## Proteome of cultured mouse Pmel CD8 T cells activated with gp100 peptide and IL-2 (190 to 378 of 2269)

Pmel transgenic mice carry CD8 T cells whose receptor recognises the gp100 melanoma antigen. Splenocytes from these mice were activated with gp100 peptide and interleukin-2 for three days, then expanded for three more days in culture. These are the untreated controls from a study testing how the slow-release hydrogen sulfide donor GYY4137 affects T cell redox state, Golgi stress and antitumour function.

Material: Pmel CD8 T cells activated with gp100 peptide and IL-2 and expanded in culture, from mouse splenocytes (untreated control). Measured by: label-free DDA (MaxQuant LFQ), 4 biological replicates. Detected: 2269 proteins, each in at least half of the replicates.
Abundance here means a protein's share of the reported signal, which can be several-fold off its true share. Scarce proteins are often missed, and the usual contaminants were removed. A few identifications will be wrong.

| symbol | protein name | abundance (ppm) |
| --- | --- | --- |
| Hnrnpm | Heterogeneous nuclear ribonucleoprotein M | 830 |
| Ppa1 | Inorganic pyrophosphatase | 830 |
| Ezr | Ezrin | 820 |
| Mdh1 | Malate dehydrogenase, cytoplasmic | 820 |
| Hnrnpl | Heterogeneous nuclear ribonucleoprotein L | 810 |
| Anp32a | Acidic leucine-rich nuclear phosphoprotein 32 family member A | 810 |
| Pa2g4 | Proliferation-associated protein 2G4 | 800 |
| Eif2s3x/Eif2s3y | Eukaryotic translation initiation factor 2 subunit 3, X-linked | 790 |
| Rps18 | Small ribosomal subunit protein uS13 | 790 |
| Hint1 | Adenosine 5'-monophosphoramidase HINT1 | 790 |
| Erh | Enhancer of rudimentary homolog | 790 |
| Rps25 | Small ribosomal subunit protein eS25 | 780 |
| Rps26 | Small ribosomal subunit protein eS26 | 780 |
| Rbm3 | RNA-binding protein 3 | 780 |
| Ywhah | 14-3-3 protein eta | 780 |
| Hspa4 | Heat shock 70 kDa protein 4 | 770 |
| Impdh2 | Inosine-5'-monophosphate dehydrogenase 2 | 770 |
| Prdx5 | Peroxiredoxin-5, mitochondrial | 770 |
| Akr1b1 | Aldo-keto reductase family 1 member B1 | 770 |
| Hnrnph1 | Heterogeneous nuclear ribonucleoprotein H | 770 |
| Rps17 | Small ribosomal subunit protein eS17 | 770 |
| Prps2 | Ribose-phosphate pyrophosphokinase 2 | 760 |
| Ddx3x/D1Pas1 | ATP-dependent RNA helicase DDX3X | 760 |
| Slc25a3 | Solute carrier family 25 member 3 | 760 |
| Gimap4 | GTPase IMAP family member 4 | 760 |
| Dbi | Acyl-CoA-binding protein | 760 |
| Cndp2 | Cytosolic non-specific dipeptidase | 750 |
| Aco2 | Aconitate hydratase, mitochondrial | 750 |
| Psma6 | Proteasome subunit alpha type-6 | 750 |
| Atp5pd | ATP synthase peripheral stalk subunit d, mitochondrial | 730 |
| U2af2 | Splicing factor U2AF 65 kDa subunit | 730 |
| Psme2 | Proteasome activator complex subunit 2 | 720 |
| Snrpb/Snrpn | Small nuclear ribonucleoprotein-associated protein B | 720 |
| Mcm3 | DNA replication licensing factor MCM3 | 720 |
| Matr3 | Matrin-3 | 710 |
| Mtpn | Myotrophin | 710 |
| Idi1 | Isopentenyl-diphosphate Delta-isomerase 1 | 700 |
| Srm | Spermidine synthase | 700 |
| Vars1 | Valine--tRNA ligase | 700 |
| Ywhaq | 14-3-3 protein theta | 700 |
| Sdha | Succinate dehydrogenase [ubiquinone] flavoprotein subunit, mitochondrial | 690 |
| Actr2 | Actin-related protein 2 | 690 |
| Gars1 | Glycine--tRNA ligase | 690 |
| G3bp1 | Ras GTPase-activating protein-binding protein 1 | 690 |
| Rps15a | Small ribosomal subunit protein uS8 | 690 |
| Rps4x | Small ribosomal subunit protein eS4 | 690 |
| Ahcy | Adenosylhomocysteinase | 680 |
| Rpl38 | Large ribosomal subunit protein eL38 | 680 |
| Gnai2 | Guanine nucleotide-binding protein G(i) subunit alpha-2 | 680 |
| Cotl1 | Coactosin-like protein | 670 |
| Snrpe | Small nuclear ribonucleoprotein E | 670 |
| Park7 | Parkinson disease protein 7 homolog | 670 |
| C1qbp | Complement component 1 Q subcomponent-binding protein, mitochondrial | 670 |
| Gstp1/Gstp2 | Glutathione S-transferase P 1 | 670 |
| Ywhab | 14-3-3 protein beta/alpha | 670 |
| Psmb8 | Proteasome subunit beta type-8 | 670 |
| Cdc42 | Cell division control protein 42 homolog | 660 |
| Serbp1 | SERPINE1 mRNA-binding protein 1 | 660 |
| Macroh2a1 | Core histone macro-H2A.1 | 650 |
| Atic | Bifunctional purine biosynthesis protein ATIC | 650 |
| Rps14 | Small ribosomal subunit protein uS11 | 640 |
| Psma7/Psma8 | Proteasome subunit alpha type-7 | 640 |
| Psat1 | Phosphoserine aminotransferase | 640 |
| H1-2 | Histone H1.2 | 630 |
| Vdac2 | Non-selective voltage-gated ion channel VDAC2 | 630 |
| Septin11 | Septin-11 | 630 |
| Tpm4 | Tropomyosin alpha-4 chain | 630 |
| Abracl | Costars family protein ABRACL | 630 |
| Rbmxl1 | RNA binding motif protein, X-linked-like-1 | 620 |
| Ptges3 | Prostaglandin E synthase 3 | 620 |
| Capza1 | F-actin-capping protein subunit alpha-1 | 610 |
| Rpl10/Rpl10l | Large ribosomal subunit protein uL16 | 610 |
| Pebp1 | Phosphatidylethanolamine-binding protein 1 | 610 |
| Arpc3 | Actin-related protein 2/3 complex subunit 3 | 610 |
| Cpsf6 | Cleavage and polyadenylation specificity factor subunit 6 | 600 |
| Ywhag | 14-3-3 protein gamma | 600 |
| Arpc2 | Actin-related protein 2/3 complex subunit 2 | 590 |
| Bax | Apoptosis regulator BAX | 590 |
| Psmb1 | Proteasome subunit beta type-1 | 590 |
| Stmn1 | Stathmin | 590 |
| Paics | Bifunctional phosphoribosylaminoimidazole carboxylase/phosphoribosylaminoimidazole succinocarboxamide synthetase | 580 |
| H2-K1/H2-D1 | H-2 class I histocompatibility antigen, K-B alpha chain | 580 |
| Arpc5 | Actin-related protein 2/3 complex subunit 5 | 570 |
| Ube2l3 | Ubiquitin-conjugating enzyme E2 L3 | 570 |
| Rpl5 | Large ribosomal subunit protein uL18 | 570 |
| Eif3a | Eukaryotic translation initiation factor 3 subunit A | 570 |
| Srsf2 | Serine/arginine-rich splicing factor 2 | 570 |
| Rpn1 | Dolichyl-diphosphooligosaccharide--protein glycosyltransferase subunit 1 | 570 |
| Rpn2 | Dolichyl-diphosphooligosaccharide--protein glycosyltransferase subunit 2 | 570 |
| Samhd1 | Deoxynucleoside triphosphate triphosphohydrolase SAMHD1 | 560 |
| Rps21 | Small ribosomal subunit protein eS21 | 560 |
| Psma4 | Proteasome subunit alpha type-4 | 560 |
| Fermt3 | Fermitin family homolog 3 | 560 |
| Psma2 | Proteasome subunit alpha type-2 | 550 |
| Ptpn6 | Tyrosine-protein phosphatase non-receptor type 6 | 550 |
| Dpysl2 | Dihydropyrimidinase-related protein 2 | 550 |
| Srsf5 | Serine/arginine-rich splicing factor 5 | 550 |
| H2az2/H2az1 | Histone H2A.V | 550 |
| Psmd2 | 26S proteasome non-ATPase regulatory subunit 2 | 550 |
| Glrx3 | Glutaredoxin-3 | 550 |
| Atp5f1c | ATP synthase F(1) complex subunit gamma, mitochondrial | 540 |
| Snrpg | Small nuclear ribonucleoprotein G | 540 |
| Ube2v1 | Ubiquitin-conjugating enzyme E2 variant 1 | 540 |
| Kars1 | Lysine--tRNA ligase | 540 |
| Pdcd6ip | Programmed cell death 6-interacting protein | 540 |
| Lmnb1 | Lamin-B1 | 540 |
| Myl12b | Myosin regulatory light chain 12B | 540 |
| Septin7 | Septin-7 | 530 |
| Ppp2ca/Ppp2cb | Serine/threonine-protein phosphatase 2A catalytic subunit alpha isoform | 530 |
| Glrx | Glutaredoxin-1 | 520 |
| Fasn | Fatty acid synthase | 520 |
| Stat1 | Signal transducer and activator of transcription 1 | 520 |
| Tmpo | Lamina-associated polypeptide 2, isoforms beta/delta/epsilon/gamma | 520 |
| Elavl1 | ELAV-like protein 1 | 510 |
| Wdr1 | WD repeat-containing protein 1 | 510 |
| Mcm2 | DNA replication licensing factor MCM2 | 510 |
| Fkbp1a | Peptidyl-prolyl cis-trans isomerase FKBP1A | 510 |
| Pdia4 | Protein disulfide-isomerase A4 | 510 |
| Eif3f | Eukaryotic translation initiation factor 3 subunit F | 510 |
| Esyt1 | Extended synaptotagmin-1 | 510 |
| Fbl | rRNA 2'-O-methyltransferase fibrillarin | 500 |
| Slc3a2 | Amino acid transporter heavy chain SLC3A2 | 500 |
| Mcm7 | DNA replication licensing factor MCM7 | 500 |
| Prdx6 | Peroxiredoxin-6 | 500 |
| Cyb5b | Cytochrome b5 type B | 500 |
| Psmd11 | 26S proteasome non-ATPase regulatory subunit 11 | 490 |
| Rps16 | Small ribosomal subunit protein uS9 | 490 |
| Nono | Non-POU domain-containing octamer-binding protein | 490 |
| Idh3a | Isocitrate dehydrogenase [NAD] subunit alpha, mitochondrial | 490 |
| Psma1 | Proteasome subunit alpha type-1 | 490 |
| Tufm | Elongation factor Tu, mitochondrial | 490 |
| Galk1 | Galactokinase | 490 |
| Ube2n | Ubiquitin-conjugating enzyme E2 N | 480 |
| Hdac1 | Histone deacetylase 1 | 480 |
| Tuba1a/Tuba3a | Tubulin alpha-1A chain | 480 |
| Trim28 | Transcription intermediary factor 1-beta | 480 |
| Atp5pf | ATP synthase peripheral stalk subunit F6, mitochondrial | 480 |
| Atp5po | ATP synthase peripheral stalk subunit OSCP, mitochondrial | 480 |
| Eif2s2 | Eukaryotic translation initiation factor 2 subunit 2 | 480 |
| Npm3 | Nucleoplasmin-3 | 480 |
| Csnk2a1 | Casein kinase II subunit alpha | 480 |
| Ddost | Dolichyl-diphosphooligosaccharide--protein glycosyltransferase 48 kDa subunit | 480 |
| Tln1 | Talin-1 | 480 |
| Rab11b/Rab11a | Ras-related protein Rab-11B | 480 |
| Pfkl | ATP-dependent 6-phosphofructokinase, liver type | 470 |
| Nt5c | 5'(3')-deoxyribonucleotidase, cytosolic type | 470 |
| Hdgf | Hepatoma-derived growth factor | 470 |
| Dazap1 | DAZ-associated protein 1 | 470 |
| Cd47 | Leukocyte surface antigen CD47 | 470 |
| Ube2i | SUMO-conjugating enzyme UBC9 | 470 |
| Timm13 | Mitochondrial import inner membrane translocase subunit Tim13 | 460 |
| Eif2s1 | Eukaryotic translation initiation factor 2 subunit 1 | 460 |
| U2af1 | Splicing factor U2AF 35 kDa subunit | 460 |
| Arpc1b | Actin-related protein 2/3 complex subunit 1B | 460 |
| Top2a | DNA topoisomerase 2-alpha | 460 |
| Tmed10 | Transmembrane emp24 domain-containing protein 10 | 460 |
| Rgs3 | Regulator of G-protein signaling 3 | 460 |
| Rpl27 | Large ribosomal subunit protein eL27 | 460 |
| Prdx2 | Peroxiredoxin-2 | 460 |
| Fkbp2 | Peptidyl-prolyl cis-trans isomerase FKBP2 | 460 |
| Acly | ATP-citrate synthase | 450 |
| Rps5 | Small ribosomal subunit protein uS7 | 450 |
| Iqgap1 | Ras GTPase-activating-like protein IQGAP1 | 450 |
| Idh2 | Isocitrate dehydrogenase [NADP], mitochondrial | 450 |
| Fus | RNA-binding protein FUS | 450 |
| Afg2a | ATPase family gene 2 protein homolog A | 440 |
| Btf3 | Transcription factor BTF3 | 440 |
| Acot7 | Cytosolic acyl coenzyme A thioester hydrolase | 440 |
| Ruvbl1 | RuvB-like 1 | 440 |
| Sars1 | Serine--tRNA ligase, cytoplasmic | 440 |
| Rps27l | Small ribosomal subunit protein eS27-like | 440 |
| Rcc2 | Protein RCC2 | 440 |
| Itgb2 | Integrin beta-2 | 440 |
| Bsg | Basigin | 440 |
| Eif3b | Eukaryotic translation initiation factor 3 subunit B | 440 |
| Psma3 | Proteasome subunit alpha type-3 | 440 |
| Cacybp | Calcyclin-binding protein | 430 |
| Eif3l | Eukaryotic translation initiation factor 3 subunit L | 430 |
| Sod2 | Superoxide dismutase [Mn], mitochondrial | 430 |
| Capg | Macrophage-capping protein | 430 |
| Psmd12 | 26S proteasome non-ATPase regulatory subunit 12 | 430 |
| Myh14 | Myosin-14 | 430 |
| Pak2 | Serine/threonine-protein kinase PAK 2 | 430 |
| Rhoa/Rhoc | Transforming protein RhoA | 430 |
| Psmb2 | Proteasome subunit beta type-2 | 430 |
| Eif3c | Eukaryotic translation initiation factor 3 subunit C | 430 |
| Eif3m | Eukaryotic translation initiation factor 3 subunit M | 430 |
| Rps6 | Small ribosomal subunit protein eS6 | 430 |
| Ruvbl2 | RuvB-like 2 | 430 |